**Os02g0797500 (Aspartate aminotransferase) in Oryza sativa**

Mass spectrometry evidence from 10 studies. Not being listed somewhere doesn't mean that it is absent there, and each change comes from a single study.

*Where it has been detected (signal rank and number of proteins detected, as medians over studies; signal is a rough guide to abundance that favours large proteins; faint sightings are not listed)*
- shoot  rank 94 of 4300 (1 study)
- shoot (Oryza sativa with Rhizoctonia solani)  rank 98 of 4300 (1 study)
- seedling  rank 120 of 4200 (1 study)
- leaf  rank 150 of 6800 (6 studies, 91 to 240)
- seed  rank 530 of 6000 (1 study)
- leaf (Oryza sativa with Schizotetranychus oryzae)  rank 160 of 510 (1 study)
- cultured cells  rank 420 of 1900 (1 study)

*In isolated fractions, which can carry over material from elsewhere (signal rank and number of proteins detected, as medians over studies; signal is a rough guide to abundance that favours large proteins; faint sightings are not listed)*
- mature grain, starch granules  rank 290 of 1200 (1 study)
- shoot, extracellular vesicles (Oryza sativa with Rhizoctonia solani)  rank 750 of 3300 (1 study)
- shoot, extracellular vesicles  rank 840 of 3900 (1 study)

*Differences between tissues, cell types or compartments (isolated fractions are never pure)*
- Oryza sativa; seed vs leaf: 1.6× lower (n=3)